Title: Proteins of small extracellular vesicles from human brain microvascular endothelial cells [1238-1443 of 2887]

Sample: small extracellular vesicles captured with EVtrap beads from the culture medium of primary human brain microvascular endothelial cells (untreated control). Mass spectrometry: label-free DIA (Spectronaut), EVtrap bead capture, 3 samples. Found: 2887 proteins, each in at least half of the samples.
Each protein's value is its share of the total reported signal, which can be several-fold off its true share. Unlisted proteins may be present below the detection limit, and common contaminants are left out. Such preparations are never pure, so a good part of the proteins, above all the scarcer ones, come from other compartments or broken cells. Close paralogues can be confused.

1238. BCCIP, BRCA2 and CDKN1A-interacting protein	35 ppm, annotated in: nucleus and cytoplasm
1239. WASF2, Actin-binding protein WASF2	35 ppm, annotated in: cytoplasm and cytoskeleton
1240. CTSF, Cathepsin F	35 ppm, annotated in: lysosome
1241. KLC1, Kinesin light chain 1	35 ppm, annotated in: cell projection and growth cone
1242. STRBP, Spermatid perinuclear RNA-binding protein	35 ppm, annotated in: cytoplasm
1243. PIN1, Peptidyl-prolyl cis-trans isomerase NIMA-interacting 1	35 ppm, annotated in: nucleus and cytoplasm
1244. HPRT1, Hypoxanthine-guanine phosphoribosyltransferase	34 ppm, annotated in: cytoplasm
1245. GCN1, Stalled ribosome sensor GCN1	34 ppm, annotated in: cytoplasm
1246. TRIP10, Cdc42-interacting protein 4	34 ppm, annotated in: cytoplasm and cytoskeleton
1247. MICALL1, MICAL-like protein 1	34 ppm, annotated in: recycling endosome membrane and late endosome membrane
1248. XPO5, Exportin-5	34 ppm, annotated in: nucleus and cytoplasm
1249. UBR4, E3 ubiquitin-protein ligase UBR4	34 ppm, annotated in: cytoplasm and cytoskeleton
1250. TTC1, Tetratricopeptide repeat protein 1	34 ppm
1251. IGFBP5, Insulin-like growth factor-binding protein 5	34 ppm, annotated in: secreted and cytoplasm
1252. PCMT1, Protein-L-isoaspartate(D-aspartate) O-methyltransferase	34 ppm, annotated in: cytoplasm and cytosol
1253. CHMP1A, Charged multivesicular body protein 1a	34 ppm, annotated in: cytoplasm and endosome membrane
1254. SLC25A12, Electrogenic aspartate/glutamate antiporter SLC25A12, mitochondrial	34 ppm, annotated in: mitochondrion
1255. CPSF1, Cleavage and polyadenylation specificity factor subunit 1	33 ppm, annotated in: nucleus and nucleoplasm
1256. PLAA, Phospholipase A-2-activating protein	33 ppm, annotated in: nucleus and cytoplasm
1257. SMARCA1, SWI/SNF-related matrix-associated actin-dependent regulator of chromatin subfamily A member 1	33 ppm, annotated in: nucleus and chromosome
1258. AKR7A2, Aflatoxin B1 aldehyde reductase member 2	33 ppm, annotated in: mitochondrion and Golgi
1259. RANBP2, E3 SUMO-protein ligase RanBP2	33 ppm, annotated in: nucleus and nuclear pore complex
1260. TIPRL, TIP41-like protein	33 ppm, annotated in: cytoplasm
1261. UQCRH, Cytochrome b-c1 complex subunit 6, mitochondrial	33 ppm, annotated in: mitochondrion
1262. KRT18, Keratin, type I cytoskeletal 18	33 ppm, annotated in: nucleus and cytoplasm
1263. AGO2, Protein argonaute-2	33 ppm, annotated in: cytoplasm and p-body
1264. DLAT, Dihydrolipoyllysine-residue acetyltransferase component of pyruvate dehydrogenase complex, mitochondrial	33 ppm, annotated in: mitochondrion
1265. PSMA6, Proteasome subunit alpha type-6	33 ppm, annotated in: cytoplasm and nucleus
1266. BPGM, Bisphosphoglycerate mutase	33 ppm
1267. PPIE, Peptidyl-prolyl cis-trans isomerase E	33 ppm, annotated in: nucleus
1268. SNX3, Sorting nexin-3	33 ppm, annotated in: early endosome and cytoplasmic vesicle
1269. ECH1, Delta(3,5)-Delta(2,4)-dienoyl-CoA isomerase, mitochondrial	33 ppm, annotated in: mitochondrion and peroxisome
1270. ARHGAP1, Rho GTPase-activating protein 1	33 ppm, annotated in: cytoplasm
1271. PRPF4, U4/U6 small nuclear ribonucleoprotein Prp4	32 ppm, annotated in: nucleus
1272. PLAU, Urokinase-type plasminogen activator	32 ppm, annotated in: secreted
1273. HDGFL2, Hepatoma-derived growth factor-related protein 2	32 ppm, annotated in: nucleus and cytoplasm
1274. AAK1, AP2-associated protein kinase 1	32 ppm, annotated in: cell membrane and membrane
1275. STXBP1, Syntaxin-binding protein 1	32 ppm, annotated in: cytoplasm and cytosol
1276. SRP68, Signal recognition particle subunit SRP68	32 ppm, annotated in: cytoplasm and nucleus
1277. SF3B4, Splicing factor 3B subunit 4	32 ppm, annotated in: nucleus
1278. TSN, Translin	32 ppm, annotated in: cytoplasm and nucleus
1279. GALNT7, N-acetylgalactosaminyltransferase 7	31 ppm, annotated in: Golgi
1280. TNPO3, Transportin-3	31 ppm, annotated in: nucleus and cytoplasm
1281. IPO4, Importin-4	31 ppm, annotated in: cytoplasm and nucleus
1282. CASP7, Caspase-7	31 ppm, annotated in: cytoplasm and cytosol
1283. DDB2, DNA damage-binding protein 2	31 ppm, annotated in: nucleus and chromosome
1284. PAPSS1, Bifunctional 3'-phosphoadenosine 5'-phosphosulfate synthase 1	31 ppm
1285. YWHAE, 14-3-3 protein epsilon	31 ppm, annotated in: nucleus and cytoplasm
1286. PAFAH1B3, Platelet-activating factor acetylhydrolase IB subunit alpha1	31 ppm, annotated in: cytoplasm
1287. ACO1, Cytoplasmic aconitate hydratase	31 ppm, annotated in: cytoplasm and cytosol
1288. ALDH1A1, Aldehyde dehydrogenase 1A1	31 ppm, annotated in: cytoplasm and cytosol
1289. SUPT6H, Transcription elongation factor SPT6	31 ppm, annotated in: nucleus
1290. AP3M1, AP-3 complex subunit mu-1	31 ppm, annotated in: Golgi and cytoplasmic vesicle membrane
1291. MBNL1, Muscleblind-like protein 1	31 ppm, annotated in: nucleus and cytoplasm
1292. BUD31, Protein BUD31 homolog	31 ppm, annotated in: nucleus
1293. IKBIP, Inhibitor of nuclear factor kappa-B kinase-interacting protein	31 ppm, annotated in: endoplasmic reticulum
1294. CORO1A, Coronin-1A	31 ppm, annotated in: cytoplasm and cytoskeleton
1295. ENAH, Protein enabled homolog	31 ppm, annotated in: cytoplasm and cytoskeleton
1296. U2AF2, Splicing factor U2AF 65 kDa subunit	30 ppm, annotated in: nucleus
1297. NDUFA8, NADH dehydrogenase [ubiquinone] 1 alpha subcomplex subunit 8	30 ppm, annotated in: mitochondrion
1298. HNRNPA0, Heterogeneous nuclear ribonucleoprotein A0	30 ppm, annotated in: nucleus
1299. LUZP1, Leucine zipper protein 1	30 ppm, annotated in: cytoplasm and cytoskeleton
1300. TUBB2A, Tubulin beta-2A chain	30 ppm, annotated in: cytoplasm and cytoskeleton
1301. PTX3, Pentraxin-related protein PTX3	30 ppm, annotated in: secreted
1302. CPNE2, Copine-2	30 ppm, annotated in: cytoplasm and nucleus
1303. PIR, Pirin	30 ppm, annotated in: nucleus and cytoplasm
1304. ARHGEF7, Rho guanine nucleotide exchange factor 7	30 ppm, annotated in: cell junction and focal adhesion
1305. TMX1, Thioredoxin-related transmembrane protein 1	30 ppm, annotated in: endoplasmic reticulum and mitochondrion
1306. EPB41L3, Band 4.1-like protein 3	30 ppm, annotated in: cytoplasm and cytoskeleton
1307. GCLM, Glutamate--cysteine ligase regulatory subunit	30 ppm
1308. BIN1, Myc box-dependent-interacting protein 1	30 ppm, annotated in: nucleus and cytoplasm
1309. WASL, Actin nucleation-promoting factor WASL	30 ppm, annotated in: cytoplasm and cytoskeleton
1310. OCIAD2, OCIA domain-containing protein 2	30 ppm, annotated in: endosome and mitochondrion
1311. GPI, Glucose-6-phosphate isomerase	29 ppm, annotated in: cytoplasm and secreted
1312. BDH2, Dehydrogenase/reductase SDR family member 6	29 ppm, annotated in: cytoplasm
1313. CCDC22, Coiled-coil domain-containing protein 22	29 ppm, annotated in: endosome and cytoplasm
1314. MMS19, MMS19 nucleotide excision repair protein homolog	29 ppm, annotated in: nucleus and cytoplasm
1315. DBN1, Drebrin	29 ppm, annotated in: cytoplasm and cell projection
1316. TOMM40, Mitochondrial import receptor subunit TOM40 homolog	29 ppm, annotated in: mitochondrion
1317. RPS27, Small ribosomal subunit protein eS27	29 ppm, annotated in: cytoplasm and nucleus
1318. FIS1, Mitochondrial fission 1 protein	29 ppm, annotated in: mitochondrion and peroxisome
1319. LRPAP1, Alpha-2-macroglobulin receptor-associated protein	29 ppm, annotated in: rough endoplasmic reticulum lumen and endoplasmic reticulum
1320. RBX1, E3 ubiquitin-protein ligase RBX1	29 ppm, annotated in: cytoplasm and nucleus
1321. TOMM34, Mitochondrial import receptor subunit TOM34	29 ppm, annotated in: cytoplasm and mitochondrion
1322. DNAJC13, DnaJ homolog subfamily C member 13	29 ppm, annotated in: early endosome and early endosome membrane
1323. U2SURP, U2 snRNP-associated SURP motif-containing protein	29 ppm, annotated in: nucleus
1324. PCYT1A, Choline-phosphate cytidylyltransferase A	29 ppm, annotated in: cytoplasm and cytosol
1325. BAG6, Large proline-rich protein BAG6	29 ppm, annotated in: cytoplasm and cytosol
1326. ATP6V1E1, V-type proton ATPase subunit E 1	29 ppm, annotated in: apical cell membrane and cytoplasmic vesicle
1327. AFG3L2, Mitochondrial inner membrane m-AAA protease component AFG3L2	29 ppm, annotated in: mitochondrion
1328. GPD1L, Glycerol-3-phosphate dehydrogenase 1-like protein	29 ppm, annotated in: cytoplasm
1329. PTPA, Serine/threonine-protein phosphatase 2A activator	29 ppm, annotated in: cytoplasm and nucleus
1330. PRPSAP2, Phosphoribosyl pyrophosphate synthase-associated protein 2	28 ppm
1331. TAPBP, Tapasin	28 ppm, annotated in: endoplasmic reticulum
1332. SRSF10, Serine/arginine-rich splicing factor 10	28 ppm, annotated in: nucleus and cytoplasm
1333. CLUH, Clustered mitochondria protein homolog	28 ppm, annotated in: cytoplasm and cytoplasmic granule
1334. ECI2, Enoyl-CoA delta isomerase 2	28 ppm, annotated in: mitochondrion and peroxisome
1335. CD44, CD44 antigen	28 ppm, annotated in: cell membrane and cell projection
1336. ECE1, Endothelin-converting enzyme 1	28 ppm, annotated in: cell membrane
1337. ZC3H15, Zinc finger CCCH domain-containing protein 15	28 ppm, annotated in: cytoplasm and nucleus
1338. PMVK, Phosphomevalonate kinase	28 ppm, annotated in: cytoplasm and cytosol
1339. MTA2, Metastasis-associated protein MTA2	28 ppm, annotated in: nucleus
1340. GPD2, Glycerol-3-phosphate dehydrogenase, mitochondrial	28 ppm, annotated in: mitochondrion
1341. SLC25A1, Tricarboxylate transport protein, mitochondrial	28 ppm, annotated in: mitochondrion
1342. ENG, Endoglin	28 ppm, annotated in: cell membrane
1343. PABPC4, Polyadenylate-binding protein 4	28 ppm, annotated in: cytoplasm
1344. IDH1, Isocitrate dehydrogenase [NADP] cytoplasmic	28 ppm, annotated in: cytoplasm and cytosol
1345. SEPHS1, Selenide, water dikinase 1	28 ppm, annotated in: cell membrane and nucleus
1346. VPS25, Vacuolar protein-sorting-associated protein 25	27 ppm, annotated in: cytoplasm and endosome membrane
1347. DPY30, Protein dpy-30 homolog	27 ppm, annotated in: nucleus and Golgi
1348. TTLL12, Tubulin--tyrosine ligase-like protein 12	27 ppm, annotated in: cytoplasm and midbody
1349. SLC39A10, Zinc transporter ZIP10	27 ppm, annotated in: cell membrane and apical cell membrane
1350. USP39, Ubiquitin carboxyl-terminal hydrolase 39	27 ppm, annotated in: nucleus
1351. SPCS2, Signal peptidase complex subunit 2	27 ppm, annotated in: endoplasmic reticulum
1352. SYPL1, Synaptophysin-like protein 1	27 ppm, annotated in: cytoplasmic vesicle membrane and melanosome
1353. CCAR1, Cell division cycle and apoptosis regulator protein 1	27 ppm, annotated in: cytoplasm and perinuclear region
1354. HNRNPH3, Heterogeneous nuclear ribonucleoprotein H3	27 ppm, annotated in: nucleus
1355. LANCL1, Glutathione S-transferase LANCL1	27 ppm, annotated in: cytoplasm and cell membrane
1356. COPS5, COP9 signalosome complex subunit 5	27 ppm, annotated in: cytoplasm and cytosol
1357. OPTN, Optineurin	27 ppm, annotated in: cytoplasm and perinuclear region
1358. HUWE1, E3 ubiquitin-protein ligase HUWE1	27 ppm, annotated in: cytoplasm and nucleus
1359. COPS2, COP9 signalosome complex subunit 2	27 ppm, annotated in: cytoplasm and nucleus
1360. ARL1, ADP-ribosylation factor-like protein 1	27 ppm, annotated in: Golgi and membrane
1361. SUCLA2, Succinate--CoA ligase [ADP-forming] subunit beta, mitochondrial	26 ppm, annotated in: mitochondrion
1362. DAB2, Disabled homolog 2	26 ppm, annotated in: cytoplasm and cytoplasmic vesicle
1363. BTF3, Transcription factor BTF3	26 ppm, annotated in: cytoplasm and nucleus
1364. FBXO22, F-box only protein 22	26 ppm, annotated in: cytoplasm and nucleus
1365. NUDT5, ADP-sugar pyrophosphatase	26 ppm, annotated in: nucleus
1366. FUT8, Alpha-(1,6)-fucosyltransferase	26 ppm, annotated in: Golgi
1367. NSDHL, Sterol-4-alpha-carboxylate 3-dehydrogenase, decarboxylating	26 ppm, annotated in: endoplasmic reticulum and lipid droplet
1368. AXL, Tyrosine-protein kinase receptor UFO	26 ppm, seen in 2 of 3, annotated in: cell membrane
1369. IGF2BP3, Insulin-like growth factor 2 mRNA-binding protein 3	26 ppm, annotated in: nucleus and cytoplasm
1370. ADSL, Adenylosuccinate lyase	26 ppm
1371. CBX5, Chromobox protein homolog 5	26 ppm, annotated in: nucleus and chromosome
1372. MRPL12, Large ribosomal subunit protein bL12m	26 ppm, annotated in: mitochondrion
1373. SSR3, Translocon-associated protein subunit gamma	26 ppm, annotated in: endoplasmic reticulum
1374. ACAT2, Acetyl-CoA acetyltransferase, cytosolic	26 ppm, annotated in: cytoplasm and cytosol
1375. IGF2R, Cation-independent mannose-6-phosphate receptor	26 ppm, annotated in: Golgi and endosome membrane
1376. VPS18, Vacuolar protein sorting-associated protein 18 homolog	26 ppm, annotated in: late endosome membrane and lysosome
1377. ADAMTSL1, ADAMTS-like protein 1	26 ppm, annotated in: secreted and extracellular space
1378. EEF1E1, Eukaryotic translation elongation factor 1 epsilon-1	26 ppm, annotated in: cytoplasm and cytosol
1379. HCFC1, Host cell factor 1	26 ppm, annotated in: cytoplasm and nucleus
1380. ESYT2, Extended synaptotagmin-2	26 ppm, annotated in: cell membrane and endoplasmic reticulum
1381. CNP, 2',3'-cyclic-nucleotide 3'-phosphodiesterase	26 ppm, annotated in: membrane and melanosome
1382. TES, Testin	26 ppm, annotated in: cytoplasm and cell junction
1383. RBM12B, RNA-binding protein 12B	26 ppm
1384. COASY, Bifunctional coenzyme A synthase	25 ppm, annotated in: cytoplasm and mitochondrion
1385. ANXA7, Annexin A7	25 ppm
1386. EIF1, Eukaryotic translation initiation factor 1	25 ppm, annotated in: cytoplasm
1387. EXOSC4, Exosome complex component RRP41	25 ppm, annotated in: cytoplasm and nucleus
1388. SEC23B, Protein transport protein Sec23B	25 ppm, annotated in: cytoplasmic vesicle and copii-coated vesicle membrane
1389. GSK3B, Glycogen synthase kinase-3 beta	25 ppm, annotated in: cytoplasm and nucleus
1390. GRPEL1, GrpE protein homolog 1, mitochondrial	25 ppm, annotated in: mitochondrion
1391. INF2, Inverted formin-2	25 ppm, annotated in: cytoplasm and perinuclear region
1392. RNH1, Ribonuclease inhibitor	25 ppm, annotated in: cytoplasm and nucleus
1393. RELA, Transcription factor p65	25 ppm, annotated in: nucleus and cytoplasm
1394. CRTAP, Cartilage-associated protein	25 ppm, annotated in: secreted and extracellular space
1395. SRPRB, Signal recognition particle receptor subunit beta	25 ppm, annotated in: endoplasmic reticulum
1396. PROCR, Endothelial protein C receptor	25 ppm, annotated in: membrane
1397. SERPINB6, Serpin B6	25 ppm, annotated in: cytoplasm
1398. ACAA2, 3-ketoacyl-CoA thiolase, mitochondrial	25 ppm, annotated in: mitochondrion
1399. PFN2, Profilin-2	25 ppm, annotated in: cytoplasm and cytoskeleton
1400. MCM5, DNA replication licensing factor MCM5	25 ppm, annotated in: nucleus and chromosome
1401. TRAPPC5, Trafficking protein particle complex subunit 5	25 ppm, seen in 2 of 3, annotated in: Golgi and endoplasmic reticulum
1402. RPL22L1, Ribosomal protein eL22-like	25 ppm
1403. HGS, Hepatocyte growth factor-regulated tyrosine kinase substrate	25 ppm, annotated in: cytoplasm and early endosome membrane
1404. CHP1, Calcineurin B homologous protein 1	25 ppm, annotated in: nucleus and cytoplasm
1405. FAM96B	25 ppm, seen in 2 of 3
1406. SRP72, Signal recognition particle subunit SRP72	25 ppm, annotated in: cytoplasm and endoplasmic reticulum
1407. PPFIBP1, Liprin-beta-1	25 ppm, annotated in: cytoplasm and cell cortex
1408. PGM2, Phosphopentomutase	25 ppm, annotated in: cytoplasm and cytosol
1409. HIBCH, 3-hydroxyisobutyryl-CoA hydrolase, mitochondrial	25 ppm, annotated in: mitochondrion
1410. PLXND1, Plexin-D1	24 ppm, annotated in: cell membrane and cell projection
1411. ATP2B4, Plasma membrane calcium-transporting ATPase 4	24 ppm, annotated in: cell membrane and cell projection
1412. UBL5, Ubiquitin-like protein 5	24 ppm, annotated in: cytoplasm and nucleus
1413. SRPRA, Signal recognition particle receptor subunit alpha	24 ppm, annotated in: endoplasmic reticulum
1414. ERLIN2, Erlin-2	24 ppm, annotated in: endoplasmic reticulum
1415. CTSC, Dipeptidyl peptidase 1	24 ppm, annotated in: lysosome
1416. DDX18, ATP-dependent RNA helicase DDX18	24 ppm, annotated in: nucleus and nucleolus
1417. ATL3, Atlastin-3	24 ppm, annotated in: endoplasmic reticulum
1418. SUMO3, Small ubiquitin-related modifier 3	24 ppm, annotated in: cytoplasm and nucleus
1419. TMED5, Transmembrane emp24 domain-containing protein 5	24 ppm, annotated in: endoplasmic reticulum and Golgi
1420. UBE2D2, Ubiquitin-conjugating enzyme E2 D2	24 ppm
1421. RHOB, Rho-related GTP-binding protein RhoB	24 ppm, annotated in: late endosome membrane and cell membrane
1422. TOR1B, Torsin-1B	24 ppm, annotated in: endoplasmic reticulum and nucleus
1423. MAP1S, Microtubule-associated protein 1S	24 ppm, annotated in: nucleus and cytoplasm
1424. CSNK2B, Casein kinase II subunit beta	24 ppm, annotated in: nucleus
1425. NDUFC2, NADH dehydrogenase [ubiquinone] 1 subunit C2	24 ppm, annotated in: mitochondrion
1426. LSS, Lanosterol synthase	24 ppm, annotated in: endoplasmic reticulum
1427. EXOC7, Exocyst complex component 7	24 ppm, annotated in: cytoplasm and cytosol
1428. CDC42BPB, Serine/threonine-protein kinase MRCK beta	24 ppm, annotated in: cytoplasm and cell membrane
1429. SULF2, Extracellular sulfatase Sulf-2	24 ppm, annotated in: endoplasmic reticulum and Golgi
1430. SNRNP70, U1 small nuclear ribonucleoprotein 70 kDa	24 ppm, annotated in: nucleus and nucleoplasm
1431. AKR1A1, Aldo-keto reductase family 1 member A1	23 ppm, annotated in: cytoplasm and cytosol
1432. ERGIC1, Endoplasmic reticulum-Golgi intermediate compartment protein 1	23 ppm, annotated in: endoplasmic reticulum and Golgi
1433. CFAP20, Cilia- and flagella-associated protein 20	23 ppm, annotated in: nucleus and cytoplasm
1434. RBM4, RNA-binding protein 4	23 ppm, annotated in: nucleus and nucleolus
1435. FMOD, Fibromodulin	23 ppm, annotated in: secreted and extracellular space
1436. PSMG1, Proteasome assembly chaperone 1	23 ppm, annotated in: cytoplasm and endoplasmic reticulum
1437. GLS, Glutaminase kidney isoform, mitochondrial	23 ppm, annotated in: mitochondrion and cytoplasm
1438. TST, Thiosulfate sulfurtransferase	23 ppm, seen in 2 of 3, annotated in: mitochondrion
1439. TM9SF4, Transmembrane 9 superfamily member 4	23 ppm, annotated in: membrane and Golgi
1440. KPNA4, Importin subunit alpha-3	23 ppm, annotated in: cytoplasm and nucleus
1441. CPSF2, Cleavage and polyadenylation specificity factor subunit 2	23 ppm, annotated in: nucleus
1442. POR, NADPH--cytochrome P450 reductase	23 ppm, annotated in: endoplasmic reticulum
1443. IDE, Insulin-degrading enzyme	23 ppm, annotated in: cytoplasm and cytosol